# CUL1 (Cullin 1), Equus caballus [A0A9L0RG66]

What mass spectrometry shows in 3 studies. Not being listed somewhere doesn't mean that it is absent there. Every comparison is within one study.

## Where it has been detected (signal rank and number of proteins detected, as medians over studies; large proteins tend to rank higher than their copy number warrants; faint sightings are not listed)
right ventricle; #1700 of 4600 (1 study)
left atrium; #1600 of 3800 (2 studies, 1400 to 1700)
right atrium; #1600 of 3900 (2 studies, 1500 to 1800)
left ventricle; #1700 of 3600 (2 studies, 1400 to 1900)
myofibroblasts; #2000 of 3200 (1 study)